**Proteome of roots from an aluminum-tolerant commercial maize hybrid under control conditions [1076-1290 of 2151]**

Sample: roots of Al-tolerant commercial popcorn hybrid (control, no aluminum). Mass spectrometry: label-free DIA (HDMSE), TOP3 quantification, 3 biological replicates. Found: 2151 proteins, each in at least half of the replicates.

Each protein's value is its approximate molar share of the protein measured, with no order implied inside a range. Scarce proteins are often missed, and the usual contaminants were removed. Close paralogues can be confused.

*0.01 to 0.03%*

| symbol | protein |
| --- | --- |
| A0A1D6L2B0 | Dihydroxyacetone kinase |
| A0A1X7YE53 | Uncharacterized protein |
| adh1F | Cystathionine beta synthase domain protein1 |
| AO1 | Indole-3-acetaldehyde oxidase |
| B6TB21 | Anamorsin homolog |
| FDH | Alcohol dehydrogenase class-3 |
| LOC100174972 | Dhurrinase-like B-glucosidase |
| LOC100191627 | ATP synthase delta chain |
| LOC100191650 | Vesicle-associated membrane protein 722 |
| LOC100191940 | AAA-ATPase ASD mitochondrial |
| LOC100192912 | Branched-chain-amino-acid aminotransferase |
| LOC100193642 | Putative glycolipid transfer protein (GLTP) family protein |
| LOC100193699 | 60S ribosomal protein L32-1 |
| LOC100194227 | Alpha/beta-Hydrolases superfamily protein |
| LOC100194345 | 40S ribosomal protein S17-1 |
| LOC100194386 | Shikimate O-hydroxycinnamoyltransferase |
| LOC100216841 | Ribosomal protein L19 |
| LOC100217011 | Peroxidase |
| LOC100272870 | Acidic endochitinase |
| LOC100273134 | 14-3-3-like protein |
| LOC100273168 | Fatty acid biosynthesis1 |
| LOC100273202 | Carboxypeptidase |
| LOC100273206 | Early nodulin-like protein 9 |
| LOC100273288 | Calreticulin-3 |
| LOC100273417 | V-type proton ATPase subunit E3 |
| LOC100273909 | Eukaryotic translation initiation factor 3 subunit K |
| LOC100273945 | 26S protease regulatory subunit S10B homolog B |
| LOC100274227 | 40S ribosomal protein S7 |
| LOC100274316 | IAA-amino acid hydrolase ILR1-like 4 |
| LOC100275494 | Sulfurtransferase |
| LOC100276862 | DUF1338 domain-containing protein |
| LOC100279063 | Ras-related protein RABA2a |
| LOC100279212 | Histidine--tRNA ligase cytoplasmic |
| LOC100279815 | Phospholipase D |
| LOC100280067 | Homoserine dehydrogenase |
| LOC100280296 | Glucose-6-phosphate 1-epimerase |
| LOC100280624 | Dihydrolipoyllysine-residue succinyltransferase component of 2-oxoglutarate dehydrogenase complex |
| LOC100281038 | Arogenate dehydrogenase 1 chloroplastic |
| LOC100281076 | (+)-neomenthol dehydrogenase |
| LOC100281089 | AMP-binding protein |
| LOC100281110 | Eukaryotic translation initiation factor 3 subunit I |
| LOC100281319 | Benzoxazinone synthesis14 |
| LOC100281514 | Carboxypeptidase |
| LOC100281886 | Cysteine proteinases superfamily protein |
| LOC100281960 | 60S ribosomal protein L12 |
| LOC100282236 | Putative aminotransferase class III superfamily protein |
| LOC100282286 | Oligosaccharide transporter |
| LOC100282419 | Tryptophan--tRNA ligase cytoplasmic |
| LOC100282547 | 60S ribosomal protein L33-B |
| LOC100282611 | Glycosyltransferase |
| LOC100282651 | Wound/stress protein |
| LOC100282728 | NAD(P)-linked oxidoreductase superfamily protein |
| LOC100282838 | ERBB-3 BINDING PROTEIN 1 |
| LOC100282905 | Glycosyltransferase |
| LOC100283066 | Sorbitol dehydrogenase |
| LOC100283123 | Plant intracellular Ras-group-related LRR protein 3 |
| LOC100283161 | Germin-like protein |
| LOC100283222 | Chemocyanin |
| LOC100283230 | Ras-related protein RABA4a |
| LOC100283301 | 6,7-dimethyl-8-ribityllumazine synthase |
| LOC100283390 | Grx_S17-glutaredoxin subgroup II |
| LOC100283433 | Cysteine protease5 |
| LOC100283456 | Acetylornithine deacetylase |
| LOC100283595 | Putative oxidoreductase, aldo/keto reductase family protein |
| LOC100283778 | Glycine-rich RNA-binding protein 2 |
| LOC100283821 | Hsp20/alpha crystallin family protein |
| LOC100284129 | Pathogenesis-related family protein |
| LOC100284266 | ARM repeat superfamily protein |
| LOC100284269 | Dihydrolipoyllysine-residue succinyltransferase component of 2-oxoglutarate dehydrogenase complex |
| LOC100284589 | 3-isopropylmalate dehydrogenase |
| LOC100284612 | 4-methyl-5-thiazole monophosphate biosynthesis protein |
| LOC100284680 | Germin-like protein |
| LOC100284797 | Pectin lyase-like superfamily protein |
| LOC100284862 | Putative elongation factor 1-gamma 2 |
| LOC100284964 | Histidinol dehydrogenase, chloroplastic |
| LOC100285126 | SelT-like protein |
| LOC100285254 | Dolichyl-diphosphooligosaccharide--protein glycosyltransferase subunit 1 |
| LOC100285259 | Alpha-1,4 glucan phosphorylase |
| LOC100286063 | Chemocyanin |
| LOC100286245 | 3-isopropylmalate dehydratase small subunit 2 |
| LOC100286384 | AKIN gamma |
| LOC100304373 | Long chain acyl-CoA synthetase 8 |
| LOC100304417 | FAS1 domain-containing protein |
| LOC100381284 | Serine/threonine-protein phosphatase |
| LOC100382050 | Molybdopterin molybdenumtransferase |
| LOC100382295 | UTP--glucose-1-phosphate uridylyltransferase |
| LOC100382806 | GTP-binding nuclear protein |
| LOC100383599 | Dihydrolipoyl dehydrogenase |
| LOC100383931 | Dynamin-related protein 3A |
| LOC100384763 | Carbohydrate-binding-like fold |
| LOC100384866 | Isoleucine--tRNA ligase cytoplasmic |
| LOC100501699 | DEAD-box ATP-dependent RNA helicase 52 |
| LOC100502334 | Cyclase family protein |
| LOC103626168 | Serine/threonine protein phosphatase 2A regulatory subunit B''alpha |
| LOC103629136 | Heat shock protein 90-6 mitochondrial |
| LOC103629360 | HXXXD-type acyl-transferase family protein |
| LOC103630050 | Aspartic proteinase A1 |
| LOC103632243 | CASP-like protein |
| LOC103632817 | Copper transporter 5 |
| LOC103635393 | Peroxidase |
| LOC103639280 | Mitogen-activated protein kinase |
| LOC103643291 | 14-3-3-like protein |
| LOC103645766 | Putative acyl-activating enzyme 5 peroxisomal |
| LOC103645947 | AICARFT/IMPCHase bienzyme family protein |
| LOC103647881 | Peroxidase |
| LOC103650969 | Protein YLS9 |
| LOC103652726 | Benzoxazinone synthesis5 |
| LOC103652813 | Pathogenesis-related protein3 |
| LOC103654816 | ABC transporter G family member 40 |
| LOC110566978 | Germin-like protein |
| LOC541850 | Glutathione S-transferase GSTU6 |
| LOC542172 | GTP-binding protein SAR1A |
| LOC542224 | Calcium dependent protein kinase5 |
| LOC542695 | Monosaccharide transporter1 |
| nfa103 | NAP1-related protein 2 |
| PFK | ATP-dependent 6-phosphofructokinase |
| PIP1-1 | Aquaporin PIP1-1 |
| PIP1-3 | Aquaporin PIP1-3/PIP1-4 |
| TUBA3 | Tubulin alpha-3 chain |
| ZEAMMB73_Zm00001d001780 | CASP-like protein 1 |
| ZEAMMB73_Zm00001d001788 | K(+) efflux antiporter 2 chloroplastic |
| ZEAMMB73_Zm00001d002275 | ABC transporter C family member 2 |
| ZEAMMB73_Zm00001d002462 | 60S ribosomal protein L3-1 |
| ZEAMMB73_Zm00001d003277 | Stachyose synthase |
| ZEAMMB73_Zm00001d004125 | Acetyl-CoA carboxylase2 |
| ZEAMMB73_Zm00001d004768 | Glycosyl hydrolase superfamily protein |
| ZEAMMB73_Zm00001d005159 | Spermidine synthase 2 |
| ZEAMMB73_Zm00001d005828 | Thiol protease aleurain |
| ZEAMMB73_Zm00001d006056 | L-ascorbate peroxidase 2 cytosolic |
| ZEAMMB73_Zm00001d006179 | RHOMBOID-like protein |
| ZEAMMB73_Zm00001d006296 | Valine--tRNA ligase mitochondrial 1 |
| ZEAMMB73_Zm00001d006717 | SUMO-activating enzyme subunit |
| ZEAMMB73_Zm00001d007215 | 26S proteasome regulatory subunit 4 homolog A |
| ZEAMMB73_Zm00001d008743 | Ubiquitin carboxyl-terminal hydrolase |
| ZEAMMB73_Zm00001d008975 | Aspartate--tRNA ligase 2 cytoplasmic |
| ZEAMMB73_Zm00001d010017 | Putative ribosomal protein L11 family protein |
| ZEAMMB73_Zm00001d010255 | Guanosine nucleotide diphosphate dissociation inhibitor |
| ZEAMMB73_Zm00001d010512 | ARM repeat superfamily protein |
| ZEAMMB73_Zm00001d010529 | Putative mediator of RNA polymerase II transcription subunit 37c |
| ZEAMMB73_Zm00001d011048 | ULP_PROTEASE domain-containing protein |
| ZEAMMB73_Zm00001d011100 | Eukaryotic translation initiation factor 3 subunit F |
| ZEAMMB73_Zm00001d011130 | Nucleosome assembly protein 1 |
| ZEAMMB73_Zm00001d013441 | Coatomer subunit alpha-1 |
| ZEAMMB73_Zm00001d013751 | UDP-arabinopyranose mutase 3 |
| ZEAMMB73_Zm00001d015300 | 60S ribosomal protein L19 |
| ZEAMMB73_Zm00001d015886 | 26S protease regulatory subunit 6B-like protein |
| ZEAMMB73_Zm00001d016691 | Copper transport protein CCH |
| ZEAMMB73_Zm00001d017456 | Ypt homolog4 |
| ZEAMMB73_Zm00001d017818 | Protease Do-like 7 |
| ZEAMMB73_Zm00001d018555 | Homoserine kinase |
| ZEAMMB73_Zm00001d018966 | Acidic endochitinase |
| ZEAMMB73_Zm00001d019176 | Pyruvate decarboxylase 2 |
| ZEAMMB73_Zm00001d019754 | Short-chain dehydrogenase TIC 32 chloroplastic |
| ZEAMMB73_Zm00001d019881 | Auxin transport protein BIG |
| ZEAMMB73_Zm00001d020783 | Coatomer subunit zeta-2 |
| ZEAMMB73_Zm00001d020898 | Heat shock protein 90-2 |
| ZEAMMB73_Zm00001d022327 | Gibberellin receptor GID1L2 |
| ZEAMMB73_Zm00001d023749 | Prolyl endopeptidase |
| ZEAMMB73_Zm00001d025131 | Protein disulfide isomerase11 |
| ZEAMMB73_Zm00001d025258 | Dihydrolipoyllysine-residue succinyltransferase component of 2-oxoglutarate dehydrogenase complex |
| ZEAMMB73_Zm00001d025591 | 60S ribosomal protein L6 |
| ZEAMMB73_Zm00001d028194 | Putative mitochondrial-processing peptidase subunit beta mitochondrial |
| ZEAMMB73_Zm00001d028471 | Phosphoenolpyruvate carboxykinase1 |
| ZEAMMB73_Zm00001d028606 | Oxysterol-binding protein-related protein 3B |
| ZEAMMB73_Zm00001d028882 | Actin-11 |
| ZEAMMB73_Zm00001d029133 | Nuclear cap-binding protein subunit 1 |
| ZEAMMB73_Zm00001d029708 | Glutathione S-transferase GST 30 |
| ZEAMMB73_Zm00001d029848 | Branched-chain-amino-acid aminotransferase |
| ZEAMMB73_Zm00001d030009 | Haloacid dehalogenase-like hydrolase domain-containing protein Sgpp |
| ZEAMMB73_Zm00001d030126 | 26S proteasome non-ATPase regulatory subunit 13 homolog A |
| ZEAMMB73_Zm00001d032605 | Alpha-galactosidase |
| ZEAMMB73_Zm00001d033108 | Lysine--tRNA ligase |
| ZEAMMB73_Zm00001d033237 | Uncharacterized conserved protein UCP031088 alpha/beta hydrolase |
| ZEAMMB73_Zm00001d033292 | p-loop containing nucleoside triphosphate hydrolase superfamily protein |
| ZEAMMB73_Zm00001d033817 | ILITYHIA |
| ZEAMMB73_Zm00001d034017 | Exhydrolase II |
| ZEAMMB73_Zm00001d034022 | Tubulin beta chain |
| ZEAMMB73_Zm00001d034388 | Aldehyde oxidase4 |
| ZEAMMB73_Zm00001d034422 | 40S ribosomal protein S18 |
| ZEAMMB73_Zm00001d035902 | 60S ribosomal protein L9 |
| ZEAMMB73_Zm00001d037018 | DUF538 family protein |
| ZEAMMB73_Zm00001d037346 | Chromatin structure-remodeling complex protein SYD |
| ZEAMMB73_Zm00001d038151 | Peptidase A1 domain-containing protein |
| ZEAMMB73_Zm00001d038605 | Glycosyltransferase |
| ZEAMMB73_Zm00001d038865 | 60S ribosomal protein L28-1 |
| ZEAMMB73_Zm00001d040010 | Uncharacterized protein |
| ZEAMMB73_Zm00001d040667 | UDP-glucuronic acid decarboxylase 4 |
| ZEAMMB73_Zm00001d040769 | Aconitate hydratase 3 mitochondrial |
| ZEAMMB73_Zm00001d041105 | E3 ubiquitin-protein ligase UPL1 |
| ZEAMMB73_Zm00001d041569 | Translocon-associated protein beta (TRAPB) family protein |
| ZEAMMB73_Zm00001d041871 | CPK21 |
| ZEAMMB73_Zm00001d043195 | Metacaspase-6 |
| ZEAMMB73_Zm00001d043223 | 40S ribosomal protein S25-2 |
| ZEAMMB73_Zm00001d043551 | Reticulon-like protein |
| ZEAMMB73_Zm00001d043752 | Glycosyltransferase |
| ZEAMMB73_Zm00001d044095 | Carbonic anhydrase |
| ZEAMMB73_Zm00001d044243 | 3'-5' exonuclease domain-containing protein / K homology domain-containing protein / KH domain-containing protein |
| ZEAMMB73_Zm00001d045216 | Alpha/beta-Hydrolases superfamily protein |
| ZEAMMB73_Zm00001d046105 | Putative RAN GTPase activating family protein |
| ZEAMMB73_Zm00001d046506 | Serine/threonine-protein phosphatase 2A 65 kDa regulatory subunit A beta isoform |
| ZEAMMB73_Zm00001d046581 | Isoleucine--tRNA ligase cytoplasmic |
| ZEAMMB73_Zm00001d047472 | Nucleolar protein NOP56-like protein |
| ZEAMMB73_Zm00001d047534 | ABC transporter E family member 2 |
| ZEAMMB73_Zm00001d047587 | Glucose-6-phosphate 1-dehydrogenase 4 chloroplastic |
| ZEAMMB73_Zm00001d048065 | Tubulin alpha chain |
| ZEAMMB73_Zm00001d048461 | Blue fluorescent1 |
| ZEAMMB73_Zm00001d049351 | Thioesterase superfamily protein |
| ZEAMMB73_Zm00001d050955 | Putative cytochrome P450 superfamily protein |
| ZEAMMB73_Zm00001d051650 | Sucrose cleavage protein-like protein |
| ZEAMMB73_Zm00001d052202 | Oxysterol-binding protein-related protein 3B |
| ZEAMMB73_Zm00001d052335 | Peroxidase |
| ZEAMMB73_Zm00001d052758 | Nicalin |
| ZEAMMB73_Zm00001d053003 | ARM repeat superfamily protein |
| ZEAMMB73_Zm00001d053776 | Aldehyde dehydrogenase |
| ZmpDCT2 | Dicarboxylic acid transporter2 |